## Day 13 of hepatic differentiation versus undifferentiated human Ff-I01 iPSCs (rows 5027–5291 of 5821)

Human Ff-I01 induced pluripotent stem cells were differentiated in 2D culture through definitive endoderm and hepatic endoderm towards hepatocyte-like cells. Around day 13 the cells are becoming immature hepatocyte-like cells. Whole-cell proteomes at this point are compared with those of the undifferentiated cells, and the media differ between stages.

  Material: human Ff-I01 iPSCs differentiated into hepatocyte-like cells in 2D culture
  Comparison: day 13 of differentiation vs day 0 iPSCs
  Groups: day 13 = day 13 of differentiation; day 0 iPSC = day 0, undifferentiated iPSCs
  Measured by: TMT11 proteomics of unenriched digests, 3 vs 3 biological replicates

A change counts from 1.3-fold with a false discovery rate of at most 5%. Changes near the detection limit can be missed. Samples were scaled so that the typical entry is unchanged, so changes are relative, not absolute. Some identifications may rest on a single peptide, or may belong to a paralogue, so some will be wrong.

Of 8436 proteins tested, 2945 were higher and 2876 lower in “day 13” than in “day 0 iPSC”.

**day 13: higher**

| Gene | Description | Fold change |
| --- | --- | --- |
| PCK2 | Phosphoenolpyruvate carboxykinase [GTP], mitochondrial | 1.6-fold |
| TOR1B | Torsin-1B | 1.6-fold |
| ITGA1 | Integrin alpha-1 | 1.6-fold |
| UQCC1 | Ubiquinol-cytochrome c reductase complex assembly factor 1 | 1.6-fold |
| DAAM1 | Disheveled-associated activator of morphogenesis 1 | 1.6-fold |
| RRP8 | Ribosomal RNA-processing protein 8 | 1.6-fold |
| PEX11B | Peroxisomal membrane protein 11B | 1.6-fold |
| PSTPIP2 | Proline-serine-threonine phosphatase-interacting protein 2 | 1.6-fold |
| SH3BGRL2 | SH3 domain-binding glutamic acid-rich-like protein 2 | 1.6-fold |
| METTL15 | 12S rRNA N(4)-cytidine methyltransferase METTL15 | 1.6-fold |
| USP46 | Ubiquitin carboxyl-terminal hydrolase 46 | 1.6-fold |
| PHF2 | Lysine-specific demethylase PHF2 | 1.6-fold |
| COPE | Coatomer subunit epsilon | 1.6-fold |
| BCKDHB | 2-oxoisovalerate dehydrogenase subunit beta, mitochondrial | 1.6-fold |
| BLTP1 | Bridge-like lipid transfer protein family member 1 | 1.6-fold |
| TUBB4A | Tubulin beta-4A chain | 1.6-fold |
| CNP | 2',3'-cyclic-nucleotide 3'-phosphodiesterase | 1.6-fold |
| TSC22D3 | TSC22 domain family protein 3 | 1.6-fold |
| ACOT13 | Acyl-coenzyme A thioesterase 13 | 1.6-fold |
| HEPH | Hephaestin | 1.6-fold |
| ABCD4 | Lysosomal cobalamin transporter ABCD4 | 1.6-fold |
| NDUFA12 | NADH dehydrogenase [ubiquinone] 1 alpha subcomplex subunit 12 | 1.6-fold |
| MRPS31 | Small ribosomal subunit protein mS31 | 1.6-fold |
| ATP5F1A | ATP synthase F(1) complex subunit alpha, mitochondrial | 1.6-fold |
| CD320 | CD320 antigen | 1.6-fold |
| PHB2 | Prohibitin-2 | 1.6-fold |
| ZNF708 | Zinc finger protein 708 | 1.6-fold |
| UQCRC2 | Cytochrome b-c1 complex subunit 2, mitochondrial | 1.6-fold |
| CASKIN2 | Caskin-2 | 1.6-fold |
| COX7A2L | Cytochrome c oxidase subunit 7A2-like, mitochondrial | 1.6-fold |
| BCS1L | Mitochondrial chaperone BCS1 | 1.6-fold |
| CSNK1G3 | Casein kinase I isoform gamma-3 | 1.6-fold |
| VWA8 | von Willebrand factor A domain-containing protein 8 | 1.6-fold |
| CBR4 | 3-oxoacyl-[acyl-carrier-protein] reductase | 1.6-fold |
| CEP170B | Centrosomal protein of 170 kDa protein B | 1.6-fold |
| SEMA5A | Semaphorin-5A | 1.6-fold |
| MCAT | Malonyl-CoA-acyl carrier protein transacylase, mitochondrial | 1.6-fold |
| RBM15 | RNA-binding protein 15 | 1.6-fold |
| NMU | Neuromedin-U | 1.6-fold |
| LIMA1 | LIM domain and actin-binding protein 1 | 1.6-fold |
| IGF1R | Tyrosine-protein kinase receptor | 1.6-fold |
| CYB5B | Cytochrome b5 type B | 1.6-fold |
| ATP5PO | ATP synthase peripheral stalk subunit OSCP, mitochondrial | 1.6-fold |
| QSOX2 | Sulfhydryl oxidase 2 | 1.6-fold |
| STK11IP | Serine/threonine-protein kinase 11-interacting protein | 1.6-fold |
| HNRNPR | Heterogeneous nuclear ribonucleoprotein R | 1.6-fold |
| SIGMAR1 | Sigma non-opioid intracellular receptor 1 | 1.6-fold |
| CIRBP | Cold-inducible RNA-binding protein | 1.6-fold |
| HMGA2 | High mobility group protein HMGI-C | 1.6-fold |
| FLII | Protein flightless-1 homolog | 1.6-fold |
| MRPL44 | Large ribosomal subunit protein mL44 | 1.6-fold |
| SELENOO | Protein adenylyltransferase SelO, mitochondrial | 1.6-fold |
| NDUFA2 | NADH dehydrogenase [ubiquinone] 1 alpha subcomplex subunit 2 | 1.6-fold |
| MRPS15 | Small ribosomal subunit protein uS15m | 1.6-fold |
| STXBP3 | Syntaxin-binding protein 3 | 1.6-fold |
| MB21D2 | Nucleotidyltransferase MB21D2 | 1.6-fold |
| APP | Amyloid-beta precursor protein | 1.6-fold |
| KAT2A | Histone acetyltransferase KAT2A | 1.6-fold |
| AHCTF1 | Protein ELYS | 1.6-fold |
| BLOC1S2 | Biogenesis of lysosome-related organelles complex 1 subunit 2 | 1.6-fold |
| VPS45 | Vacuolar protein sorting-associated protein 45 | 1.6-fold |
| DYNLL1 | Dynein light chain 1, cytoplasmic | 1.6-fold |
| ARMC10 | Armadillo repeat-containing protein 10 | 1.6-fold |
| PTP4A2 | Protein tyrosine phosphatase type IVA 2 | 1.6-fold |
| PPP6R2 | Serine/threonine-protein phosphatase 6 regulatory subunit 2 | 1.6-fold |
| ZBTB43 | Zinc finger and BTB domain-containing protein 43 | 1.6-fold |
| ARHGAP42 | Rho GTPase-activating protein 42 | 1.6-fold |
| TMEM11 | Transmembrane protein 11, mitochondrial | 1.6-fold |
| APAF1 | Apoptotic protease-activating factor 1 | 1.6-fold |
| BCKDHA | 2-oxoisovalerate dehydrogenase subunit alpha, mitochondrial | 1.6-fold |
| CAAP1 | Caspase activity and apoptosis inhibitor 1 | 1.6-fold |
| MRPL46 | Large ribosomal subunit protein mL46 | 1.6-fold |
| IER3IP1 | Immediate early response 3-interacting protein 1 | 1.6-fold |
| ZNF318 | Zinc finger protein 318 | 1.6-fold |
| TRIP11 | Thyroid receptor-interacting protein 11 | 1.6-fold |
| KIF4A | Chromosome-associated kinesin KIF4A | 1.6-fold |
| EXD2 | Exonuclease 3'-5' domain-containing protein 2 | 1.6-fold |
| SAP18 | Histone deacetylase complex subunit SAP18 | 1.6-fold |
| PAPD4 | Poly(A) RNA polymerase GLD2 | 1.6-fold |
| ATAD3B | ATPase family AAA domain-containing protein 3B | 1.6-fold |
| M0R2C6 | serine--tRNA ligase | 1.6-fold |
| VPS13A | Intermembrane lipid transfer protein VPS13A | 1.6-fold |
| AP2A2 | AP-2 complex subunit alpha-2 | 1.6-fold |
| NSUN4 | 5-cytosine rRNA methyltransferase NSUN4 | 1.6-fold |
| LRIG2 | Leucine-rich repeats and immunoglobulin-like domains protein 2 | 1.6-fold |
| PEX14 | Peroxisomal membrane protein PEX14 | 1.6-fold |
| COX5B | Cytochrome c oxidase subunit 5B, mitochondrial | 1.6-fold |
| ANXA6 | Annexin A6 | 1.6-fold |
| MRPS18B | Small ribosomal subunit protein mS40 | 1.6-fold |
| PNPLA4 | Patatin-like phospholipase domain-containing protein 4 | 1.6-fold |
| TIMM10 | Mitochondrial import inner membrane translocase subunit Tim10 | 1.6-fold |
| P3H4 | Endoplasmic reticulum protein SC65 | 1.6-fold |
| VPS39 | Vam6/Vps39-like protein | 1.6-fold |
| NUMB | Protein numb homolog | 1.6-fold |
| STAM | Signal transducing adapter molecule 1 | 1.6-fold |
| ARHGAP26 | Rho GTPase-activating protein 26 | 1.6-fold |
| TMEM126A | Transmembrane protein 126A | 1.6-fold |
| ATP6V1F | V-type proton ATPase subunit F | 1.6-fold |
| ARF4 | ADP-ribosylation factor 4 | 1.6-fold |
| EXTL2 | Exostosin-like 2 | 1.6-fold |
| TOMM40 | Mitochondrial import receptor subunit TOM40 homolog | 1.6-fold |
| TAMM41 | Phosphatidate cytidylyltransferase, mitochondrial | 1.6-fold |
| POMK | Protein O-mannose kinase | 1.6-fold |
| RASA2 | Ras GTPase-activating protein 2 | 1.6-fold |
| COPA | Coatomer subunit alpha | 1.6-fold |
| AP1M1 | AP-1 complex subunit mu-1 | 1.6-fold |
| PDK3 | [Pyruvate dehydrogenase (acetyl-transferring)] kinase isozyme 3, mitochondrial | 1.6-fold |
| GFM1 | Elongation factor G, mitochondrial | 1.6-fold |
| NOC3L | Nucleolar complex protein 3 homolog | 1.6-fold |
| ATP6V1B2 | V-type proton ATPase subunit B, brain isoform | 1.6-fold |
| IGLON5 | IgLON family member 5 | 1.6-fold |
| TIMM8A | Mitochondrial import inner membrane translocase subunit Tim8 A | 1.6-fold |
| DNAJC19 | Mitochondrial import inner membrane translocase subunit TIM14 | 1.5-fold |
| TTC19 | Tetratricopeptide repeat protein 19, mitochondrial | 1.5-fold |
| E2F3 | Transcription factor E2F3 | 1.5-fold |
| MRPS35 | Small ribosomal subunit protein mS35 | 1.5-fold |
| PDF | Peptide deformylase, mitochondrial | 1.5-fold |
| COX6B1 | Cytochrome c oxidase subunit 6B1 | 1.5-fold |
| RCC1L | RCC1-like G exchanging factor-like protein | 1.5-fold |
| MTX3 | Metaxin-3 | 1.5-fold |
| SSBP1 | Single-stranded DNA-binding protein, mitochondrial | 1.5-fold |
| PGS1 | CDP-diacylglycerol--glycerol-3-phosphate 3-phosphatidyltransferase, mitochondrial | 1.5-fold |
| CPOX | Oxygen-dependent coproporphyrinogen-III oxidase, mitochondrial | 1.5-fold |
| PDZD11 | PDZ domain-containing protein 11 | 1.5-fold |
| ATP5PF | ATP synthase peripheral stalk subunit F6, mitochondrial | 1.5-fold |
| ACSF3 | Malonate--CoA ligase ACSF3, mitochondrial | 1.5-fold |
| GJA1 | Gap junction alpha-1 protein | 1.5-fold |
| OPTN | Optineurin | 1.5-fold |
| MRPL52 | Large ribosomal subunit protein mL52 | 1.5-fold |
| HIBCH | 3-hydroxyisobutyryl-CoA hydrolase, mitochondrial | 1.5-fold |
| ZNF521 | Zinc finger protein 521 | 1.5-fold |
| CENPC | Centromere protein C | 1.5-fold |
| SEPTIN7 | Septin-7 | 1.5-fold |

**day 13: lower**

| Gene name | Protein | Fold change |
| --- | --- | --- |
| NQO2 | Ribosyldihydronicotinamide dehydrogenase [quinone] | 1.5-fold |
| POLR2D | DNA-directed RNA polymerase II subunit RPB4 | 1.5-fold |
| SEPT10 | Septin-10 | 1.5-fold |
| PWP2 | Periodic tryptophan protein 2 homolog | 1.5-fold |
| WNK3 | Serine/threonine-protein kinase WNK3 | 1.5-fold |
| WASHC2A | WASH complex subunit 2A | 1.5-fold |
| PUM1 | Pumilio homolog 1 | 1.5-fold |
| MFGE8 | Lactadherin | 1.5-fold |
| EIF4A3 | Eukaryotic initiation factor 4A-III | 1.5-fold |
| STX6 | Syntaxin-6 | 1.5-fold |
| GET4 | Golgi to ER traffic protein 4 homolog | 1.5-fold |
| FDPS | Farnesyl pyrophosphate synthase | 1.5-fold |
| IMPA2 | Inositol monophosphatase 2 | 1.5-fold |
| COMMD1 | COMM domain-containing protein 1 | 1.5-fold |
| DIAPH2 | Protein diaphanous homolog 2 | 1.5-fold |
| GRIPAP1 | GRIP1-associated protein 1 | 1.5-fold |
| NUTF2 | Nuclear transport factor 2 | 1.5-fold |
| BRAF | Serine/threonine-protein kinase B-raf | 1.5-fold |
| TXLNA | Alpha-taxilin | 1.5-fold |
| STRN4 | Striatin-4 | 1.5-fold |
| TASOR | Protein TASOR | 1.5-fold |
| SMARCD1 | SWI/SNF-related matrix-associated actin-dependent regulator of chromatin subfamily D member 1 | 1.5-fold |
| SMARCD2 | SWI/SNF-related matrix-associated actin-dependent regulator of chromatin subfamily D member 2 | 1.5-fold |
| SKIC3 | Superkiller complex protein 3 | 1.5-fold |
| CSNK2A2 | Casein kinase II subunit alpha' | 1.5-fold |
| GGACT | Gamma-glutamylaminecyclotransferase | 1.5-fold |
| MED12L | Mediator of RNA polymerase II transcription subunit 12-like protein | 1.5-fold |
| PPP4R3A | Serine/threonine-protein phosphatase 4 regulatory subunit 3A | 1.5-fold |
| TEAD1 | Transcriptional enhancer factor TEF-1 | 1.5-fold |
| PPP2R5D | Serine/threonine-protein phosphatase 2A 56 kDa regulatory subunit delta isoform | 1.5-fold |
| CLTCL1 | Clathrin heavy chain 2 | 1.5-fold |
| ARID1A | AT-rich interactive domain-containing protein 1A | 1.5-fold |
| BOP1 | Ribosome biogenesis protein BOP1 | 1.5-fold |
| UBR1 | E3 ubiquitin-protein ligase UBR1 | 1.5-fold |
| ENAH | Protein enabled homolog | 1.5-fold |
| SMARCB1 | SWI/SNF-related matrix-associated actin-dependent regulator of chromatin subfamily B member 1 | 1.5-fold |
| MAGOH | Protein mago nashi homolog | 1.5-fold |
| IMP3 | U3 small nucleolar ribonucleoprotein protein IMP3 | 1.5-fold |
| UTP6 | U3 small nucleolar RNA-associated protein 6 homolog | 1.5-fold |
| DNTTIP2 | Deoxynucleotidyltransferase terminal-interacting protein 2 | 1.5-fold |
| TERF2IP | Telomeric repeat-binding factor 2-interacting protein 1 | 1.5-fold |
| HDGFL2 | Hepatoma-derived growth factor-related protein 2 | 1.5-fold |
| POLR2C | DNA-directed RNA polymerase II subunit RPB3 | 1.5-fold |
| FKBPL | FK506-binding protein-like | 1.5-fold |
| TIPRL | TIP41-like protein | 1.5-fold |
| RASA1 | Ras GTPase-activating protein 1 | 1.5-fold |
| CWC22 | Pre-mRNA-splicing factor CWC22 homolog | 1.5-fold |
| RPS5 | 40S ribosomal protein S5 | 1.5-fold |
| RPS21 | 40S ribosomal protein S21 | 1.5-fold |
| POLR1D | DNA-directed RNA polymerases I and III subunit RPAC2 | 1.5-fold |
| GIGYF2 | GRB10-interacting GYF protein 2 | 1.5-fold |
| WDR75 | WD repeat-containing protein 75 | 1.5-fold |
| C1orf52 | UPF0690 protein C1orf52 | 1.5-fold |
| ADPRS | ADP-ribosylhydrolase ARH3 | 1.5-fold |
| MVB12A | Multivesicular body subunit 12A | 1.5-fold |
| UBQLN1 | Ubiquilin-1 | 1.5-fold |
| CNOT3 | CCR4-NOT transcription complex subunit 3 | 1.5-fold |
| MYCBP | c-Myc-binding protein | 1.5-fold |
| GID8 | Glucose-induced degradation protein 8 homolog | 1.5-fold |
| TRAPPC11 | Trafficking protein particle complex subunit 11 | 1.5-fold |
| RPL10 | Large ribosomal subunit protein uL16 | 1.5-fold |
| ARHGEF1 | Rho guanine nucleotide exchange factor 1 | 1.5-fold |
| KIF3A | Kinesin-like protein | 1.5-fold |
| HSBP1 | Heat shock factor-binding protein 1 | 1.5-fold |
| NCK2 | Cytoplasmic protein NCK2 | 1.5-fold |
| MEN1 | Menin | 1.5-fold |
| KMT2A | Histone-lysine N-methyltransferase 2A | 1.5-fold |
| CLK2 | Dual specificity protein kinase CLK2 | 1.5-fold |
| MIS12 | Protein MIS12 homolog | 1.5-fold |
| UPF1 | Regulator of nonsense transcripts 1 | 1.5-fold |
| PGLS | 6-phosphogluconolactonase | 1.5-fold |
| SPICE1 | Spindle and centriole-associated protein 1 | 1.5-fold |
| GPATCH8 | G patch domain-containing protein 8 | 1.5-fold |
| POLR3A | DNA-directed RNA polymerase III subunit RPC1 | 1.5-fold |
| COQ8A | Atypical kinase COQ8A, mitochondrial | 1.5-fold |
| NT5C | 5'(3')-deoxyribonucleotidase, cytosolic type | 1.5-fold |
| MED15 | Mediator of RNA polymerase II transcription subunit 15 | 1.5-fold |
| DDX51 | ATP-dependent RNA helicase DDX51 | 1.5-fold |
| PAPSS1 | Bifunctional 3'-phosphoadenosine 5'-phosphosulfate synthase 1 | 1.5-fold |
| PGP | Glycerol-3-phosphate phosphatase | 1.5-fold |
| RANBP2 | E3 SUMO-protein ligase RanBP2 | 1.5-fold |
| WNK1 | Serine/threonine-protein kinase WNK1 | 1.5-fold |
| IKBKB | Inhibitor of nuclear factor kappa-B kinase subunit beta | 1.5-fold |
| PTRH2 | Peptidyl-tRNA hydrolase 2, mitochondrial | 1.5-fold |
| UTP4 | U3 small nucleolar RNA-associated protein 4 homolog | 1.5-fold |
| SCML2 | Sex comb on midleg-like protein 2 | 1.5-fold |
| DYNLRB1 | Dynein light chain roadblock-type 1 | 1.5-fold |
| MCTS1 | Malignant T-cell-amplified sequence 1 | 1.5-fold |
| MORC2 | ATPase MORC2 | 1.5-fold |
| SMAD5 | Mothers against decapentaplegic homolog 5 | 1.5-fold |
| CDC37L1 | Hsp90 co-chaperone Cdc37-like 1 | 1.5-fold |
| LZIC | Protein LZIC | 1.5-fold |
| CEP78 | Centrosomal protein of 78 kDa | 1.5-fold |
| BAG6 | Large proline-rich protein BAG6 | 1.5-fold |
| OCRL | Inositol polyphosphate 5-phosphatase OCRL | 1.4-fold |
| DYNC1H1 | Cytoplasmic dynein 1 heavy chain 1 | 1.4-fold |
| LSM12 | Protein LSM12 | 1.4-fold |
| GSE1 | Genetic suppressor element 1 | 1.4-fold |
| PUM3 | Pumilio homolog 3 | 1.4-fold |
| SRSF6 | Serine/arginine-rich splicing factor 6 | 1.4-fold |
| CFAP20 | Cilia- and flagella-associated protein 20 | 1.4-fold |
| DESI2 | Deubiquitinase DESI2 | 1.4-fold |
| ATG5 | Autophagy protein 5 | 1.4-fold |
| PUM2 | Pumilio homolog 2 | 1.4-fold |
| ELL | RNA polymerase II elongation factor ELL | 1.4-fold |
| CCDC85C | Coiled-coil domain-containing protein 85C | 1.4-fold |
| EIF2B5 | Translation initiation factor eIF-2B subunit epsilon | 1.4-fold |
| FXR1 | RNA-binding protein FXR1 | 1.4-fold |
| RANBP9 | Ran-binding protein 9 | 1.4-fold |
| SREK1 | Splicing regulatory glutamine/lysine-rich protein 1 | 1.4-fold |
| HDAC3 | Histone deacetylase 3 | 1.4-fold |
| RNF113A | E3 ubiquitin-protein ligase RNF113A | 1.4-fold |
| CHCHD5 | Coiled-coil-helix-coiled-coil-helix domain-containing protein 5 | 1.4-fold |
| GATC | Glutamyl-tRNA(Gln) amidotransferase subunit C, mitochondrial | 1.4-fold |
| HMGA1 | High mobility group protein HMG-I/HMG-Y | 1.4-fold |
| SNX5 | Sorting nexin-5 | 1.4-fold |
| MBD3 | Methyl-CpG-binding domain protein 3 | 1.4-fold |
| PDXK | Pyridoxal kinase | 1.4-fold |
| MAEA | Macrophage erythroblast attacher | 1.4-fold |
| SPRYD4 | SPRY domain-containing protein 4 | 1.4-fold |
| NRF1 | Nuclear respiratory factor 1 | 1.4-fold |
| EIF4ENIF1 | Eukaryotic translation initiation factor 4E transporter | 1.4-fold |
| CHMP4B | Charged multivesicular body protein 4b | 1.4-fold |
| PBX2 | Pre-B-cell leukemia transcription factor 2 | 1.4-fold |
| WDR3 | WD repeat-containing protein 3 | 1.4-fold |
| PRPF38B | Pre-mRNA-splicing factor 38B | 1.4-fold |
| POLR2B | DNA-directed RNA polymerase | 1.4-fold |
| NUP35 | Nucleoporin NUP35 | 1.4-fold |
| CCDC97 | Coiled-coil domain-containing protein 97 | 1.4-fold |
| PRRC2A | Protein PRRC2A | 1.4-fold |
| RPL9 | Large ribosomal subunit protein uL6 | 1.4-fold |
| GATAD2A | Transcriptional repressor p66-alpha | 1.4-fold |